Plasmodium falciparum PF3D7_0218500 Small nuclear ribonucleoprotein Sm D2 [O96265]

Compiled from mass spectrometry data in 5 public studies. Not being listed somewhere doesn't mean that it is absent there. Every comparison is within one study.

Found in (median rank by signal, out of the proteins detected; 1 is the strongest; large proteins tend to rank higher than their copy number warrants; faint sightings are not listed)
  asexual blood stage (Plasmodium falciparum with Homo sapiens) — #620 of 5900 (1 study)
  gametocytes — #790 of 4300 (1 study)
  cultured cells (Plasmodium falciparum with Homo sapiens) — #870 of 2600 (1 study)
  cultured cells — #1100 of 3800 (2 studies, 680 to 1500)
  stage V gametocytes — #920 of 2300 (1 study)